## Protein content of human SK-MEL-2 melanoma cells (1 to 383 of 8044)

Whole-cell proteome of the human melanoma cell line SK-MEL-2, part of a cancer cell line panel. The panel was profiled to compare levels of CDS1 and CDS2, which make CDP-diacylglycerol from phosphatidic acid. SK-MEL-2 is one of the lines used to model cancers with little CDS1, which depend on CDS2 to survive.

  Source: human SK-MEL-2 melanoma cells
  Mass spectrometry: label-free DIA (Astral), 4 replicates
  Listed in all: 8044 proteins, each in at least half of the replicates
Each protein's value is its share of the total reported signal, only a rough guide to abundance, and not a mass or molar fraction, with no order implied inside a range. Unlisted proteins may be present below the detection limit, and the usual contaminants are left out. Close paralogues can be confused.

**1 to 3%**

| gene | protein |
| --- | --- |
| EEF1A1P5/EEF1A1 | Putative elongation factor 1-alpha-like 3 |
| EEF1A2/EEF1A1P5/EEF1A1 | Elongation factor 1-alpha 2 |
| ENO1 | Alpha-enolase |
| GAPDH | Glyceraldehyde-3-phosphate dehydrogenase |
| NPM1 | Nucleophosmin |
| VIM | Vimentin |

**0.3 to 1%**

| gene | description |
| --- | --- |
| ACTB/ACTG1 | Actin, cytoplasmic 1 |
| ALDOA | Fructose-bisphosphate aldolase A |
| ANXA5 | Annexin A5 |
| EEF2 | Elongation factor 2 |
| H1-2/H1-3/H1-4 | Histone H1.2 |
| H1-6/H1-2/H1-3/… | Histone H1t |
| H2AC11/H2AC12/H2AC14/… | Histone H2A type 1 |
| H3-7/H3-4/H3-3A/… | Histone H3-7 |
| H4C1 | Histone H4 |
| HNRNPA1/HNRNPA1L2 | Heterogeneous nuclear ribonucleoprotein A1 |
| HNRNPA2B1 | Heterogeneous nuclear ribonucleoproteins A2/B1 |
| HSP90AA1 | Heat shock protein HSP 90-alpha |
| HSP90AB1 | Heat shock protein HSP 90-beta |
| HSPA8 | Heat shock cognate 71 kDa protein |
| HSPD1 | 60 kDa heat shock protein, mitochondrial |
| HSPE1 | 10 kDa heat shock protein, mitochondrial |
| LDHB | L-lactate dehydrogenase B chain |
| LGALS1 | Galectin-1 |
| MIF | Macrophage migration inhibitory factor |
| PFN1 | Profilin-1 |
| PGK1 | Phosphoglycerate kinase 1 |
| PKM | Pyruvate kinase PKM |
| PPIA | Peptidyl-prolyl cis-trans isomerase A |
| PRDX1 | Peroxiredoxin-1 |
| RPL31 | Large ribosomal subunit protein eL31 |
| TPI1 | Triosephosphate isomerase |
| TUBA1C/TUBA1A | Tubulin alpha-1C chain |
| TXN | Thioredoxin |
| UBA52/RPS27A/UBB/… | Ubiquitin-ribosomal protein eL40 fusion protein |

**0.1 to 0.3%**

| gene name | description |
| --- | --- |
| ACTN1 | Alpha-actinin-1 |
| ACTN4 | Alpha-actinin-4 |
| AHCY | Adenosylhomocysteinase |
| ANXA2/ANXA2P2 | Annexin A2 |
| ARF4 | ADP-ribosylation factor 4 |
| ARHGDIA | Rho GDP-dissociation inhibitor 1 |
| ATP5F1A | ATP synthase F(1) complex subunit alpha, mitochondrial |
| ATP5F1B | ATP synthase F(1) complex subunit beta, mitochondrial |
| C1QBP | Complement component 1 Q subcomponent-binding protein, mitochondrial |
| CALR | Calreticulin |
| CANX | Calnexin |
| CAP1 | Adenylyl cyclase-associated protein 1 |
| CCT2 | T-complex protein 1 subunit beta |
| CCT4 | T-complex protein 1 subunit delta |
| CCT6A | T-complex protein 1 subunit zeta |
| CCT8 | T-complex protein 1 subunit theta |
| CDC37 | Hsp90 co-chaperone Cdc37 |
| CFL1 | Cofilin-1 |
| CLTC | Clathrin heavy chain 1 |
| COMT | Catechol O-methyltransferase |
| CSE1L | Exportin-2 |
| CTSD | Cathepsin D |
| CTTN | Src substrate cortactin |
| DDX5 | Probable ATP-dependent RNA helicase DDX5 |
| EEF1G | Elongation factor 1-gamma |
| EIF4A1 | Eukaryotic initiation factor 4A-I |
| EIF5A/EIF5AL1 | Eukaryotic translation initiation factor 5A-1 |
| EIF5A2/EIF5A/EIF5AL1 | Eukaryotic translation initiation factor 5A-2 |
| EZR | Ezrin |
| FAU | Ubiquitin-like FUBI-ribosomal protein eS30 fusion protein |
| FKBP1A | Peptidyl-prolyl cis-trans isomerase FKBP1A |
| FLNA | Filamin-A |
| GDI2 | Rab GDP dissociation inhibitor beta |
| GOT2 | Aspartate aminotransferase, mitochondrial |
| GSN | Gelsolin |
| H1-5 | Histone H1.5 |
| H2AC21 | Histone H2A type 2-B |
| H2AZ1/H2AZ2 | Histone H2A.Z |
| HINT1 | Adenosine 5'-monophosphoramidase HINT1 |
| HMGA1 | High mobility group protein HMG-I/HMG-Y |
| HMGB1/HMGB1P1 | High mobility group protein B1 |
| HNRNPA3 | Heterogeneous nuclear ribonucleoprotein A3 |
| HNRNPK | Heterogeneous nuclear ribonucleoprotein K |
| HNRNPL | Heterogeneous nuclear ribonucleoprotein L |
| HNRNPM | Heterogeneous nuclear ribonucleoprotein M |
| HNRNPU | Heterogeneous nuclear ribonucleoprotein U |
| HSP90B1 | Endoplasmin |
| HSPA4 | Heat shock 70 kDa protein 4 |
| HSPA5 | Endoplasmic reticulum chaperone BiP |
| HSPA9 | Stress-70 protein, mitochondrial |
| IMPDH2 | Inosine-5'-monophosphate dehydrogenase 2 |
| LAMP2 | Lysosome-associated membrane glycoprotein 2 |
| LDHA | L-lactate dehydrogenase A chain |
| LGALS3 | Galectin-3 |
| LMNA | Prelamin-A/C |
| MDH1 | Malate dehydrogenase, cytoplasmic |
| MDH2 | Malate dehydrogenase, mitochondrial |
| MSN | Moesin |
| NAP1L1 | Nucleosome assembly protein 1-like 1 |
| NCL | Nucleolin |
| NME2/NME2P1 | Nucleoside diphosphate kinase B |
| NOLC1 | Nucleolar and coiled-body phosphoprotein 1 |
| P4HB | Protein disulfide-isomerase |
| PA2G4 | Proliferation-associated protein 2G4 |
| PDIA3 | Protein disulfide-isomerase A3 |
| PHB2 | Prohibitin-2 |
| PLEC | Plectin |
| PPIB | Peptidyl-prolyl cis-trans isomerase B |
| PRDX6 | Peroxiredoxin-6 |
| PRKCSH | Glucosidase 2 subunit beta |
| PTMA | Prothymosin alpha |
| RAB7A | Ras-related protein Rab-7a |
| RACK1 | Small ribosomal subunit protein RACK1 |
| RAN | GTP-binding nuclear protein Ran |
| RHOA/RHOC | Transforming protein RhoA |
| RPL10A | Large ribosomal subunit protein uL1 |
| RPL11 | Large ribosomal subunit protein uL5 |
| RPL12 | Large ribosomal subunit protein uL11 |
| RPL13 | Large ribosomal subunit protein eL13 |
| RPL14 | Large ribosomal subunit protein eL14 |
| RPL15 | Large ribosomal subunit protein eL15 |
| RPL17 | Large ribosomal subunit protein uL22 |
| RPL18 | Large ribosomal subunit protein eL18 |
| RPL18A | Large ribosomal subunit protein eL20 |
| RPL19 | Large ribosomal subunit protein eL19 |
| RPL21 | Large ribosomal subunit protein eL21 |
| RPL22 | Large ribosomal subunit protein eL22 |
| RPL23 | Large ribosomal subunit protein uL14 |
| RPL23A | Large ribosomal subunit protein uL23 |
| RPL24 | Large ribosomal subunit protein eL24 |
| RPL27 | Large ribosomal subunit protein eL27 |
| RPL28 | Large ribosomal subunit protein eL28 |
| RPL29 | Large ribosomal subunit protein eL29 |
| RPL3 | Large ribosomal subunit protein uL3 |
| RPL30 | Large ribosomal subunit protein eL30 |
| RPL34 | Large ribosomal subunit protein eL34 |
| RPL4 | Large ribosomal subunit protein uL4 |
| RPL5 | Large ribosomal subunit protein uL18 |
| RPL6 | Large ribosomal subunit protein eL6 |
| RPL7 | Large ribosomal subunit protein uL30 |
| RPL7A | Large ribosomal subunit protein eL8 |
| RPL8 | Large ribosomal subunit protein uL2 |
| RPLP0/RPLP0P6 | Large ribosomal subunit protein uL10 |
| RPS11 | Small ribosomal subunit protein uS17 |
| RPS13 | Small ribosomal subunit protein uS15 |
| RPS14 | Small ribosomal subunit protein uS11 |
| RPS15A | Small ribosomal subunit protein uS8 |
| RPS16 | Small ribosomal subunit protein uS9 |
| RPS18 | Small ribosomal subunit protein uS13 |
| RPS19 | Small ribosomal subunit protein eS19 |
| RPS2 | Small ribosomal subunit protein uS5 |
| RPS20 | Small ribosomal subunit protein uS10 |
| RPS23 | Small ribosomal subunit protein uS12 |
| RPS25 | Small ribosomal subunit protein eS25 |
| RPS27/RPS27L | Small ribosomal subunit protein eS27 |
| RPS28 | Small ribosomal subunit protein eS28 |
| RPS3 | Small ribosomal subunit protein uS3 |
| RPS3A | Small ribosomal subunit protein eS1 |
| RPS4X | Small ribosomal subunit protein eS4, X isoform |
| RPS6 | Small ribosomal subunit protein eS6 |
| RPS7 | Small ribosomal subunit protein eS7 |
| RPS8 | Small ribosomal subunit protein eS8 |
| RPS9 | Small ribosomal subunit protein uS4 |
| RPSA/RPSA2 | Small ribosomal subunit protein uS2 |
| SERBP1 | SERPINE1 mRNA-binding protein 1 |
| SET/SETSIP | Protein SET |
| SFPQ | Splicing factor, proline- and glutamine-rich |
| SHMT2 | Serine hydroxymethyltransferase, mitochondrial |
| SLC25A3 | Solute carrier family 25 member 3 |
| SLC25A5 | ADP/ATP translocase 2 |
| SNRPGP15/SNRPG | Putative small nuclear ribonucleoprotein G-like protein 15 |
| ST13P4/ST13P5/ST13 | Putative protein FAM10A4 |
| TAGLN2 | Transgelin-2 |
| TALDO1 | Transaldolase |
| TKT | Transketolase |
| TPM3 | Tropomyosin alpha-3 chain |
| TUBA4A | Tubulin alpha-4A chain |
| TUBB | Tubulin beta chain |
| TUBB4B | Tubulin beta-4B chain |
| TUFM | Elongation factor Tu, mitochondrial |
| VCP | Transitional endoplasmic reticulum ATPase |
| VDAC1 | Non-selective voltage-gated ion channel VDAC1 |
| XRCC6 | X-ray repair cross-complementing protein 6 |
| YWHAB | 14-3-3 protein beta/alpha |
| YWHAE | 14-3-3 protein epsilon |
| YWHAG | 14-3-3 protein gamma |
| YWHAZ | 14-3-3 protein zeta/delta |

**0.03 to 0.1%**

| symbol | protein name |
| --- | --- |
| ABCB6 | ATP-binding cassette sub-family B member 6 |
| ABCD3 | ATP-binding cassette sub-family D member 3 |
| ACLY | ATP-citrate synthase |
| ACOT7 | Cytosolic acyl coenzyme A thioester hydrolase |
| AHSA1 | Activator of 90 kDa heat shock protein ATPase homolog 1 |
| ALYREF | THO complex subunit 4 |
| ANP32B | Acidic leucine-rich nuclear phosphoprotein 32 family member B |
| ANXA1 | Annexin A1 |
| APEX1 | DNA repair nuclease/redox regulator APEX1 |
| ARF1/ARF3 | ADP-ribosylation factor 1 |
| ARPC1B | Actin-related protein 2/3 complex subunit 1B |
| ATIC | Bifunctional purine biosynthesis protein ATIC |
| ATOX1 | Copper transport protein ATOX1 |
| ATP1A1 | Sodium/potassium-transporting ATPase subunit alpha-1 |
| BCAP31 | B-cell receptor-associated protein 31 |
| BLVRB | Flavin reductase (NADPH) |
| BZW2 | eIF5-mimic protein 1 |
| CACYBP | Calcyclin-binding protein |
| CALU | Calumenin |
| CAPG | Macrophage-capping protein |
| CAPZA1 | F-actin-capping protein subunit alpha-1 |
| CAPZB | F-actin-capping protein subunit beta |
| CBX3 | Chromobox protein homolog 3 |
| CCT3 | T-complex protein 1 subunit gamma |
| CCT5 | T-complex protein 1 subunit epsilon |
| CCT7 | T-complex protein 1 subunit eta |
| CD44 | CD44 antigen |
| CD63 | CD63 antigen |
| CHCHD3 | MICOS complex subunit MIC19 |
| CLIC1 | Chloride intracellular channel protein 1 |
| CLIC4 | Chloride intracellular channel protein 4 |
| CNDP2 | Cytosolic non-specific dipeptidase |
| CORO1C | Coronin-1C |
| COX4I1 | Cytochrome c oxidase subunit 4 isoform 1, mitochondrial |
| CROCC | Rootletin |
| CS | Citrate synthase, mitochondrial |
| CSRP1 | Cysteine and glycine-rich protein 1 |
| CSTB | Cystatin-B |
| DDT/DDTL | D-dopachrome decarboxylase |
| DDX21 | Nucleolar RNA helicase 2 |
| DHX15 | ATP-dependent RNA helicase DHX15 |
| DHX9 | ATP-dependent RNA helicase A |
| DNAJA1 | DnaJ homolog subfamily A member 1 |
| DSTN | Destrin |
| DUT | Deoxyuridine 5'-triphosphate nucleotidohydrolase, mitochondrial |
| EEF1B2 | Elongation factor 1-beta |
| EEF1D | Elongation factor 1-delta |
| EIF2S1 | Eukaryotic translation initiation factor 2 subunit 1 |
| EIF2S2 | Eukaryotic translation initiation factor 2 subunit 2 |
| EIF3G | Eukaryotic translation initiation factor 3 subunit G |
| EIF3I | Eukaryotic translation initiation factor 3 subunit I |
| EIF6 | Eukaryotic translation initiation factor 6 |
| ELAVL1 | ELAV-like protein 1 |
| ETF1 | Eukaryotic peptide chain release factor subunit 1 |
| FABP5 | Fatty acid-binding protein 5 |
| FASN | Fatty acid synthase |
| FBL | rRNA 2'-O-methyltransferase fibrillarin |
| FEN1 | Flap endonuclease 1 |
| FUS | RNA-binding protein FUS |
| G3BP1 | Ras GTPase-activating protein-binding protein 1 |
| GPI | Glucose-6-phosphate isomerase |
| GSPT1/GSPT2 | Eukaryotic peptide chain release factor GTP-binding subunit ERF3A |
| GSTO1 | Glutathione S-transferase omega-1 |
| GSTP1 | Glutathione S-transferase P |
| H2AX | Histone H2AX |
| H2BK1/H2BC26 | Histone H2B type 2-K1 |
| H3-4/H3-3A/H3C1/… | Histone H3.1t |
| HARS1 | Histidine--tRNA ligase, cytoplasmic |
| HM13 | Signal peptide peptidase |
| HMGB2 | High mobility group protein B2 |
| HNRNPAB | Heterogeneous nuclear ribonucleoprotein A/B |
| HNRNPC | Heterogeneous nuclear ribonucleoproteins C1/C2 |
| HNRNPD | Heterogeneous nuclear ribonucleoprotein D0 |
| HNRNPDL | Heterogeneous nuclear ribonucleoprotein D-like |
| HNRNPF | Heterogeneous nuclear ribonucleoprotein F |
| HSPA1A/HSPA1B | Heat shock 70 kDa protein 1A |
| HSPA1L/HSPA1A/HSPA1B | Heat shock 70 kDa protein 1-like |
| HSPB1 | Heat shock protein beta-1 |
| IDH1 | Isocitrate dehydrogenase [NADP] cytoplasmic |
| ILF2 | Interleukin enhancer-binding factor 2 |
| ILF3 | Interleukin enhancer-binding factor 3 |
| IQGAP1 | Ras GTPase-activating-like protein IQGAP1 |
| KARS1 | Lysine--tRNA ligase |
| KPNB1 | Importin subunit beta-1 |
| LMNB1 | Lamin-B1 |
| LRRC59 | Leucine-rich repeat-containing protein 59 |
| MACROH2A1 | Core histone macro-H2A.1 |
| MAGED2 | Melanoma-associated antigen D2 |
| MAPRE1 | Microtubule-associated protein RP/EB family member 1 |
| MARCKS | Myristoylated alanine-rich C-kinase substrate |
| MT-CO2 | Cytochrome c oxidase subunit 2 |
| MTHFD1 | C-1-tetrahydrofolate synthase, cytoplasmic |
| MYH9 | Myosin-9 |
| MYL9/MYL12B/MYL12A | Myosin regulatory light polypeptide 9 |
| NACA | Nascent polypeptide-associated complex subunit alpha, muscle-specific form |
| NARS1 | Asparagine--tRNA ligase, cytoplasmic |
| NEDD8 | Ubiquitin-like protein NEDD8 |
| NONO | Non-POU domain-containing octamer-binding protein |
| NUDC | Nuclear migration protein nudC |
| OAT | Ornithine aminotransferase, mitochondrial |
| PABPC1/PABPC3 | Polyadenylate-binding protein 1 |
| PAICS | Bifunctional phosphoribosylaminoimidazole carboxylase/phosphoribosylaminoimidazole succinocarboxamide synthetase |
| PARK7 | Parkinson disease protein 7 |
| PARP1 | Poly [ADP-ribose] polymerase 1 |
| PCBP1 | Poly(rC)-binding protein 1 |
| PCBP2 | Poly(rC)-binding protein 2 |
| PCMT1 | Protein-L-isoaspartate(D-aspartate) O-methyltransferase |
| PCNA | Proliferating cell nuclear antigen |
| PDF | Peptide deformylase, mitochondrial |
| PDIA6 | Protein disulfide-isomerase A6 |
| PEBP1 | Phosphatidylethanolamine-binding protein 1 |
| PGAM1 | Phosphoglycerate mutase 1 |
| PGD | 6-phosphogluconate dehydrogenase, decarboxylating |
| PHB1 | Prohibitin 1 |
| PPIAL4G/PPIAL4H/PPIAL4A/… | Peptidyl-prolyl cis-trans isomerase A-like 4G |
| PPP1CB/PPP1CA/PPP1CC | Serine/threonine-protein phosphatase PP1-beta catalytic subunit |
| PPP2R1A | Serine/threonine-protein phosphatase 2A 65 kDa regulatory subunit A alpha isoform |
| PRDX3 | Thioredoxin-dependent peroxide reductase, mitochondrial |
| PSAT1 | Phosphoserine aminotransferase |
| PSMA1 | Proteasome subunit alpha type-1 |
| PSMA2 | Proteasome subunit alpha type-2 |
| PSMA3 | Proteasome subunit alpha type-3 |
| PSMA5 | Proteasome subunit alpha type-5 |
| PSMA6 | Proteasome subunit alpha type-6 |
| PSMB1 | Proteasome subunit beta type-1 |
| PSMB2 | Proteasome subunit beta type-2 |
| PSMB5 | Proteasome subunit beta type-5 |
| PSMB7 | Proteasome subunit beta type-7 |
| PSMD2 | 26S proteasome non-ATPase regulatory subunit 2 |
| PSME3 | Proteasome activator complex subunit 3 |
| PTBP1 | Polypyrimidine tract-binding protein 1 |
| PTMS | Parathymosin |
| PYGB | Glycogen phosphorylase, brain form |
| RAB10 | Ras-related protein Rab-10 |
| RAB11B/RAB11A | Ras-related protein Rab-11B |
| RAC1/RAC3/RAC2 | Ras-related C3 botulinum toxin substrate 1 |
| RANBP1 | Ran-specific GTPase-activating protein |
| RANGAP1 | Ran GTPase-activating protein 1 |
| RAP1A/RAP1B/RAP1BL | Ras-related protein Rap-1A |
| RARS1 | Arginine--tRNA ligase, cytoplasmic |
| RBBP7/RBBP4 | Histone-binding protein RBBP7 |
| RNF20 | E3 ubiquitin-protein ligase BRE1A |
| RNH1 | Ribonuclease inhibitor |
| RPL13A | Large ribosomal subunit protein uL13 |
| RPL22L1 | Ribosomal protein eL22-like |
| RPL26/RPL26L1 | Large ribosomal subunit protein uL24 |
| RPL32 | Large ribosomal subunit protein eL32 |
| RPL35 | Large ribosomal subunit protein uL29 |
| RPL35A | Large ribosomal subunit protein eL33 |
| RPL36 | Large ribosomal subunit protein eL36 |
| RPL36AL/RPL36A | Ribosomal protein eL42-like |
| RPL9 | Large ribosomal subunit protein uL6 |
| RPLP2 | Large ribosomal subunit protein P2 |
| RPN1 | Dolichyl-diphosphooligosaccharide--protein glycosyltransferase subunit 1 |
| RPS10 | Small ribosomal subunit protein eS10 |
| RPS12 | Small ribosomal subunit protein eS12 |
| RPS15 | Small ribosomal subunit protein uS19 |
| RPS17 | Small ribosomal subunit protein eS17 |
| RPS21 | Small ribosomal subunit protein eS21 |
| RPS24 | Small ribosomal subunit protein eS24 |
| RPS29 | Small ribosomal subunit protein uS14 |
| RPS5 | Small ribosomal subunit protein uS7 |
| RSL1D1 | Ribosomal L1 domain-containing protein 1 |
| S100A6 | Protein S100-A6 |
| SEC22B | Vesicle-trafficking protein SEC22b |
| SEC61A1/SEC61A2 | Protein transport protein Sec61 subunit alpha isoform 1 |
| SEC61B | Protein transport protein Sec61 subunit beta |
| SLC3A2 | Amino acid transporter heavy chain SLC3A2 |
| SLC7A5 | Large neutral amino acids transporter small subunit 1 |
| SND1 | Staphylococcal nuclease domain-containing protein 1 |
| SNRPD2 | Small nuclear ribonucleoprotein Sm D2 |
| SNRPD3 | Small nuclear ribonucleoprotein Sm D3 |
| SNX3 | Sorting nexin-3 |
| SOD1 | Superoxide dismutase [Cu-Zn] |
| SRP14 | Signal recognition particle 14 kDa protein |
| SRSF1 | Serine/arginine-rich splicing factor 1 |
| SRSF3 | Serine/arginine-rich splicing factor 3 |
| SRSF7 | Serine/arginine-rich splicing factor 7 |
| SSBP1 | Single-stranded DNA-binding protein, mitochondrial |
| ST13P5/ST13 | Putative protein FAM10A5 |
| STMN1 | Stathmin |
| STMN2 | Stathmin-2 |
| STRAP | Serine-threonine kinase receptor-associated protein |
| SUMO1P1/SUMO1 | Small ubiquitin-related modifier 5 |
| SUMO2 | Small ubiquitin-related modifier 2 |
| SUMO3/SUMO2/SUMO4 | Small ubiquitin-related modifier 3 |
| SYNCRIP | Heterogeneous nuclear ribonucleoprotein Q |
| TCP1 | T-complex protein 1 subunit alpha |
| TIMM50 | Mitochondrial import inner membrane translocase subunit TIM50 |
| TPM4 | Tropomyosin alpha-4 chain |
| TPT1 | Translationally-controlled tumor protein |
| TRA2B | Transformer-2 protein homolog beta |
| TRIM28 | Transcription intermediary factor 1-beta |
| TUBA8/TUBA1C/TUBA3E/… | Tubulin alpha-8 chain |
| UBA1 | Ubiquitin-like modifier-activating enzyme 1 |
| UBE2D3/UBE2D2 | Ubiquitin-conjugating enzyme E2 D3 |
| UBE2N/UBE2NL | Ubiquitin-conjugating enzyme E2 N |
| VDAC2 | Non-selective voltage-gated ion channel VDAC2 |
| WDR1 | WD repeat-containing protein 1 |
| XRCC5 | X-ray repair cross-complementing protein 5 |
| YWHAQ | 14-3-3 protein theta |

Nucleophosmin and vimentin lead the list, followed by glycolytic enzymes and elongation factors. Annexin A5, galectin-1 and galectin-3 are also prominent.